## pyrE – Orotate phosphoribosyltransferase in Streptomyces coelicolor

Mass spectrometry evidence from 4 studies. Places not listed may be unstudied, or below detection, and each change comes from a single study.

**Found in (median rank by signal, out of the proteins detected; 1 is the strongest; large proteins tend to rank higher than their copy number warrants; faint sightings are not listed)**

• cultured cells  no. 750 of 1800 (3 studies, 680 to 850)

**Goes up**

• Streptomyces coelicolor colonies grown on SFM agar; strain 2H1I vs wild type: 2.8× (n=3)
• Streptomyces coelicolor colonies grown on SFM agar; strain 9H1A vs wild type: 1.6× (n=3)